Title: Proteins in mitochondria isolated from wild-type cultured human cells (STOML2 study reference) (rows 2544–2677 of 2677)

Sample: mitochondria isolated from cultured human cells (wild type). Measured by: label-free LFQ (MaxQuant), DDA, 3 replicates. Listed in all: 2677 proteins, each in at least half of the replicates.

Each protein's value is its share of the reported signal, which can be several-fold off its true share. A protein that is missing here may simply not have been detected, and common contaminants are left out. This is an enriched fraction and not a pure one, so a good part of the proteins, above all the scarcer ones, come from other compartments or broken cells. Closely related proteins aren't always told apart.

  WIZ – Protein Wiz: 7.9 ppm, usual location: nucleus
  WAPL – Wings apart-like protein homolog: 7.9 ppm, usual location: nucleus and chromosome
  PARVA – Alpha-parvin: 7.9 ppm, usual location: cell junction and focal adhesion
  ATP2C1 – Calcium-transporting ATPase type 2C member 1: 7.8 ppm, usual location: Golgi
  TSPAN33 – Tetraspanin-33: 7.8 ppm, usual location: cell membrane and cell junction
  DPF2 – Zinc finger protein ubi-d4: 7.8 ppm, usual location: nucleus and cytoplasm
  SNCA – Alpha-synuclein: 7.8 ppm, usual location: cytoplasm and membrane
  HOMER1 – Homer protein homolog 1: 7.7 ppm, usual location: cytoplasm and postsynaptic density
  GTF3C3 – General transcription factor 3C polypeptide 3: 7.7 ppm, usual location: nucleus
  MARK3/MARK1 – MAP/microtubule affinity-regulating kinase 3: 7.7 ppm, usual location: cell membrane and cell projection
  NUDCD3 – NudC domain-containing protein 3: 7.7 ppm
  UNC45A – Protein unc-45 homolog A: 7.7 ppm, usual location: cytoplasm and perinuclear region
  PDP1 – [Pyruvate dehydrogenase [acetyl-transferring]]-phosphatase 1, mitochondrial: 7.6 ppm, usual location: mitochondrion
  HEATR1 – HEAT repeat-containing protein 1: 7.6 ppm, usual location: nucleus and nucleolus
  PTPN9 – Tyrosine-protein phosphatase non-receptor type 9: 7.5 ppm, usual location: cytoplasm
  ARL15 – ADP-ribosylation factor-like protein 15: 7.5 ppm
  PHF14 – PHD finger protein 14: 7.5 ppm, usual location: nucleus and chromosome
  NAAA – N-acylethanolamine-hydrolyzing acid amidase: 7.5 ppm, usual location: lysosome and membrane
  ALDH1L2 – Mitochondrial 10-formyltetrahydrofolate dehydrogenase: 7.5 ppm, usual location: mitochondrion
  TUBGCP2 – Gamma-tubulin complex component 2: 7.3 ppm, usual location: cytoplasm and cytoskeleton
  G6PD – Glucose-6-phosphate 1-dehydrogenase: 7.3 ppm, usual location: cytoplasm and cytosol
  ARID1A – AT-rich interactive domain-containing protein 1A: 7.2 ppm, usual location: nucleus
  ERC1 – ELKS/Rab6-interacting/CAST family member 1: 7.2 ppm, usual location: cytoplasm and cytoskeleton
  STAT1 – Signal transducer and activator of transcription 1-alpha/beta: 7.1 ppm, usual location: cytoplasm and nucleus
  TONSL – Tonsoku-like protein: 7 ppm, usual location: nucleus and chromosome
  TBC1D4 – TBC1 domain family member 4: 7 ppm, usual location: cytoplasm
  MCMBP – Mini-chromosome maintenance complex-binding protein: 7 ppm, usual location: nucleus
  TK1 – Thymidine kinase, cytosolic: 7 ppm, usual location: cytoplasm
  ATAD2/ATAD2B – ATPase family AAA domain-containing protein 2: 7 ppm, usual location: nucleus
  ABHD16A – Phosphatidylserine lipase ABHD16A: 6.9 ppm, usual location: membrane
  MFGE8 – Lactadherin: 6.9 ppm, usual location: membrane and secreted
  NAP1L4 – Nucleosome assembly protein 1-like 4: 6.9 ppm, usual location: nucleus and cytoplasm
  SUGP2 – SURP and G-patch domain-containing protein 2: 6.9 ppm, usual location: nucleus
  GPAT3 – Glycerol-3-phosphate acyltransferase 3: 6.9 ppm, usual location: endoplasmic reticulum
  SKIC8 – Superkiller complex protein 8: 6.9 ppm, usual location: nucleus and cytoplasm
  PPP2R5D – Serine/threonine-protein phosphatase 2A 56 kDa regulatory subunit delta isoform: 6.9 ppm, usual location: cytoplasm and nucleus
  ZC3H11B/ZC3H11A – Zinc finger CCCH domain-containing protein 11B: 6.8 ppm
  CCAR2 – Cell cycle and apoptosis regulator protein 2: 6.8 ppm, usual location: nucleus and cytoplasm
  ARSK – Arylsulfatase K: 6.7 ppm, usual location: secreted and lysosome
  NUDT1 – Oxidized purine nucleoside triphosphate hydrolase: 6.7 ppm, usual location: cytoplasm and cytosol
  PSMA3 – Proteasome subunit alpha type-3: 6.7 ppm, usual location: cytoplasm and nucleus
  HMGN2 – Non-histone chromosomal protein HMG-17: 6.7 ppm, usual location: nucleus and cytoplasm
  RING1 – E3 ubiquitin-protein ligase RING1: 6.6 ppm, usual location: nucleus
  PPIH – Peptidyl-prolyl cis-trans isomerase H: 6.6 ppm, usual location: nucleus and cytoplasm
  RAD21 – Double-strand-break repair protein rad21 homolog: 6.6 ppm, usual location: nucleus and chromosome
  POGZ – Pogo transposable element with ZNF domain: 6.6 ppm, usual location: nucleus and chromosome
  SULT1A2/SULT1A1/SULT1A4/… – Sulfotransferase 1A2: 6.5 ppm, usual location: cytoplasm
  EPN2 – Epsin-2: 6.5 ppm, usual location: cytoplasm and cytoplasmic vesicle
  SIRT5 – NAD-dependent protein deacylase sirtuin-5, mitochondrial: 6.5 ppm, usual location: mitochondrion and cytoplasm
  PTPA – Serine/threonine-protein phosphatase 2A activator: 6.5 ppm, usual location: cytoplasm and nucleus
  VTI1A – Vesicle transport through interaction with t-SNAREs homolog 1A: 6.4 ppm, usual location: cytoplasmic vesicle and Golgi
  FOXK1 – Forkhead box protein K1: 6.4 ppm, usual location: nucleus and cytoplasm
  PEX6 – Peroxisomal ATPase PEX6: 6.4 ppm, usual location: cytoplasm and cytosol
  DNAJC2 – DnaJ homolog subfamily C member 2: 6.4 ppm, usual location: nucleus and cytoplasm
  SLTM – SAFB-like transcription modulator: 6.4 ppm, usual location: nucleus
  PDLIM7 – PDZ and LIM domain protein 7: 6.3 ppm, usual location: cytoplasm and cytoskeleton
  ILKAP – Integrin-linked kinase-associated serine/threonine phosphatase 2C: 6.3 ppm, usual location: cytoplasm
  SRI – Sorcin: 6.3 ppm, usual location: cytoplasm and sarcoplasmic reticulum membrane
  ATP13A2 – Polyamine-transporting ATPase 13A2: 6.3 ppm, usual location: lysosome and late endosome membrane
  EFNA5 – Ephrin-A5: 6.3 ppm, usual location: cell membrane and membrane
  TCF25 – Ribosome quality control complex subunit TCF25: 6.2 ppm, usual location: nucleus and cytoplasm
  CAST – Calpastatin: 6.2 ppm
  DDX50 – ATP-dependent RNA helicase DDX50: 6.1 ppm, usual location: nucleus and nucleolus
  SPAG9 – C-Jun-amino-terminal kinase-interacting protein 4: 6.1 ppm, usual location: cytoplasm and perinuclear region
  NECAP1 – Adaptin ear-binding coat-associated protein 1: 6.1 ppm, usual location: cytoplasmic vesicle and clathrin-coated vesicle membrane
  GIT1 – ARF GTPase-activating protein GIT1: 6.1 ppm, usual location: cytoplasm and synapse
  NCBP2 – Nuclear cap-binding protein subunit 2: 6 ppm, usual location: nucleus and cytoplasm
  ICAM5 – Intercellular adhesion molecule 5: 6 ppm, usual location: membrane
  UTP18 – U3 small nucleolar RNA-associated protein 18 homolog: 6 ppm, usual location: nucleus and nucleolus
  KIF14 – Kinesin-like protein KIF14: 6 ppm, usual location: nucleus and cytoplasm
  GTF3C2 – General transcription factor 3C polypeptide 2: 5.9 ppm, usual location: nucleus
  COL14A1 – Collagen alpha-1(XIV) chain: 5.9 ppm, usual location: secreted and extracellular space
  S100A11 – Protein S100-A11: 5.9 ppm, usual location: cytoplasm and nucleus
  ADAM17 – Disintegrin and metalloproteinase domain-containing protein 17: 5.9 ppm, usual location: cell membrane
  ARVCF – Splicing regulator ARVCF: 5.9 ppm, usual location: cell junction and adherens junction
  UACA – Uveal autoantigen with coiled-coil domains and ankyrin repeats: 5.8 ppm, usual location: nucleus and cytoplasm
  POGLUT1 – Protein O-glucosyltransferase 1: 5.8 ppm, usual location: endoplasmic reticulum
  KPNA6 – Importin subunit alpha-7: 5.8 ppm
  USP39 – Ubiquitin carboxyl-terminal hydrolase 39: 5.7 ppm, usual location: nucleus
  PCDH7 – Protocadherin-7: 5.7 ppm, usual location: cell membrane
  GPM6A – Neuronal membrane glycoprotein M6-a: 5.7 ppm, usual location: cell membrane and cell projection
  CHMP4A – Charged multivesicular body protein 4a: 5.6 ppm, usual location: cytoplasmic vesicle membrane and late endosome membrane
  GIT2 – ARF GTPase-activating protein GIT2: 5.6 ppm
  PRKAR2B – cAMP-dependent protein kinase type II-beta regulatory subunit: 5.6 ppm, usual location: cytoplasm and cell membrane
  CFAP298 – Cilia- and flagella-associated protein 298: 5.4 ppm, usual location: cytoplasm and cytoskeleton
  TTC13 – Tetratricopeptide repeat protein 13: 5.4 ppm
  CSNK1E/CSNK1D – Casein kinase I isoform epsilon: 5.4 ppm, usual location: cytoplasm and nucleus
  UPF3B – Regulator of nonsense transcripts 3B: 5.3 ppm, usual location: nucleus and cytoplasm
  COPG2 – Coatomer subunit gamma-2: 5.3 ppm, usual location: cytoplasm and cytosol
  IRF2BP2 – Interferon regulatory factor 2-binding protein 2: 5.3 ppm, usual location: cytoplasm and nucleus
  FASTKD1 – FAST kinase domain-containing protein 1, mitochondrial: 5.3 ppm, usual location: mitochondrion
  PARD6B – Partitioning defective 6 homolog beta: 5.1 ppm, usual location: cytoplasm and cell membrane
  MFAP1 – Microfibrillar-associated protein 1: 5.1 ppm, usual location: nucleus
  PNO1 – RNA-binding protein PNO1: 5.1 ppm, usual location: nucleus and nucleolus
  ZDHHC5 – Palmitoyltransferase ZDHHC5: 5.1 ppm, usual location: cell membrane and synapse
  PDCD2L – Programmed cell death protein 2-like: 5 ppm
  RALBP1 – RalA-binding protein 1: 5 ppm, usual location: cell membrane and cytoplasm
  PIBF1 – Progesterone-induced-blocking factor 1: 5 ppm, usual location: cytoplasm and cytoskeleton
  NSMCE1 – Non-structural maintenance of chromosomes element 1 homolog: 4.8 ppm, usual location: nucleus and chromosome
  CDC42BPB – Serine/threonine-protein kinase MRCK beta: 4.8 ppm, usual location: cytoplasm and cell membrane
  LRRFIP1 – Leucine-rich repeat flightless-interacting protein 1: 4.8 ppm, usual location: nucleus and cytoplasm
  TRAPPC3 – Trafficking protein particle complex subunit 3: 4.8 ppm, usual location: Golgi and endoplasmic reticulum
  PLS1 – Plastin-1: 4.6 ppm, usual location: cytoplasm and cell projection
  REPIN1 – DNA-binding protein REPIN1: 4.6 ppm, usual location: nucleus and cytoplasm
  TFCP2 – Alpha-globin transcription factor CP2: 4.6 ppm, usual location: nucleus
  BAG3 – BAG family molecular chaperone regulator 3: 4.6 ppm, usual location: nucleus and cytoplasm
  CHD1/CHD2 – Chromodomain-helicase-DNA-binding protein 1: 4.5 ppm, usual location: nucleus and cytoplasm
  LPP – Lipoma-preferred partner: 4.5 ppm, usual location: nucleus and cytoplasm
  ELOA – Elongin-A: 4.5 ppm, usual location: nucleus
  OGT – UDP-N-acetylglucosamine--peptide N-acetylglucosaminyltransferase 110 kDa subunit: 4.5 ppm, usual location: nucleus and cytoplasm
  LRRFIP2 – Leucine-rich repeat flightless-interacting protein 2: 4.4 ppm
  GIGYF2 – GRB10-interacting GYF protein 2: 4.4 ppm
  ADK – Adenosine kinase: 4.4 ppm, usual location: nucleus and cytoplasm
  WBP2 – WW domain-binding protein 2: 4.4 ppm, usual location: cytoplasm and nucleus
  AGPAT1 – 1-acyl-sn-glycerol-3-phosphate acyltransferase alpha: 4.3 ppm, usual location: endoplasmic reticulum
  PRPF4 – U4/U6 small nuclear ribonucleoprotein Prp4: 4.2 ppm, usual location: nucleus
  DMAP1 – DNA methyltransferase 1-associated protein 1: 4.1 ppm, usual location: nucleus and cytoplasm
  IRF2BP1 – Interferon regulatory factor 2-binding protein 1: 4 ppm, usual location: nucleus
  NIBAN1/RAPGEFL1 – Protein Niban 1: 4 ppm, usual location: cytoplasm and membrane
  FBN2 – Fibrillin-2: 4 ppm, usual location: secreted and extracellular space
  EPDR1 – Mammalian ependymin-related protein 1: 3.9 ppm, usual location: lysosome and secreted
  ITFG1 – T-cell immunomodulatory protein: 3.9 ppm, usual location: secreted and membrane
  CNOT9 – CCR4-NOT transcription complex subunit 9: 3.9 ppm, usual location: nucleus and cytoplasm
  MINK1 – Misshapen-like kinase 1: 3.9 ppm, usual location: cytoplasm and postsynaptic density
  FXR1 – RNA-binding protein FXR1: 3.8 ppm, usual location: cytoplasm and cytoplasmic ribonucleoprotein granule
  SLC12A9 – Solute carrier family 12 member 9: 3.8 ppm, usual location: cell membrane and lysosome
  METTL8 – tRNA N(3)-cytidine methyltransferase METTL8, mitochondrial: 3.8 ppm, usual location: mitochondrion
  KIF1A – Kinesin-like protein KIF1A: 3.7 ppm, usual location: cytoplasm and cytoskeleton
  PM20D2 – Xaa-Arg dipeptidase: 3.7 ppm
  GGT7 – Glutathione hydrolase 7: 3.1 ppm, usual location: membrane
  POLR2A – DNA-directed RNA polymerase II subunit RPB1: 3 ppm, usual location: nucleus and cytoplasm
  C2CD5 – C2 domain-containing protein 5: 3 ppm, usual location: cytoplasmic vesicle membrane and cytoplasm
  GTF3C4 – General transcription factor 3C polypeptide 4: 2.9 ppm, usual location: nucleus
  CSNK1A1/CSNK1A1L – Casein kinase I isoform alpha: 1.7 ppm, usual location: cytoplasm and cytoskeleton